**RhopH2 (High molecular weight rhoptry protein 2), Plasmodium falciparum [C0H571]**

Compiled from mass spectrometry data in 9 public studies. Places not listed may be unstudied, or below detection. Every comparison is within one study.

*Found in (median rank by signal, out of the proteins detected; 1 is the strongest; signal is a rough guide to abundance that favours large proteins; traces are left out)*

  cultured cells | #100 of 3500 (3 studies, 21 to 150)
  asexual blood stage (Plasmodium falciparum with Homo sapiens) | #180 of 5900 (1 study)
  gametocytes | #280 of 3300 (2 studies, 130 to 430)
  ookinetes | #250 of 1400 (1 study)
  stage V gametocytes | #1500 of 2300 (1 study)

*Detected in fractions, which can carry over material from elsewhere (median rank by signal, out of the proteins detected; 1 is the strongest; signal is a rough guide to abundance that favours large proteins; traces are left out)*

  gametocytes, 35-45% sucrose fraction | #430 of 1700 (1 study)
  gametocytes, 45-60% sucrose fraction | #460 of 1700 (1 study)
  gametocytes, 25-35% sucrose fraction | #470 of 1600 (1 study)

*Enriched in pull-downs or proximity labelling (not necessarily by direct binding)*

  anti-HA immunoprecipitates from saponin-lysed Plasmodium falciparum 3D7 schizonts grown in human erythrocytes | HA-tagged PfRh5 pull-down vs untagged control, both DSP crosslinked | 2.2x (n=3)